== PF3D7_0625600 – Poly(A) polymerase in Plasmodium falciparum ==

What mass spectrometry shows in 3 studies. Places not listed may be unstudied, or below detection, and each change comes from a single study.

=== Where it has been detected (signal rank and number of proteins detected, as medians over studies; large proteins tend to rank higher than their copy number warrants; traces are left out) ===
• asexual blood stage (Plasmodium falciparum with Homo sapiens) [#2100 of 5900 (1 study)]
• gametocytes [#2000 of 4300 (1 study)]
• cultured cells [#2500 of 3800 (2 studies, 2300 to 2800)]